# TMEM167A, Protein kish-A, Gallus gallus [A0A1D5PN60]

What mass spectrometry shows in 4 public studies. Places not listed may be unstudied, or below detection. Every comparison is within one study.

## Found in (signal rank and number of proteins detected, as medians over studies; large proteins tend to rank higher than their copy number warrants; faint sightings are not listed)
  chondrogenic micromass culture: #1400 of 5900 (1 study)
  liver: #2200 of 5300 (1 study)
  midbrain: #3400 of 5800 (1 study)
  brain: #4000 of 6300 (1 study)

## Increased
  day 15 vs day 1 of chondrogenic culture — chondrogenic micromass cultures from chicken embryonic limb bud chondroprogenitor cells — 2.8-fold (n=3)
  day 6 vs day 1 of chondrogenic culture — chondrogenic micromass cultures from chicken embryonic limb bud chondroprogenitor cells — 2-fold (n=3)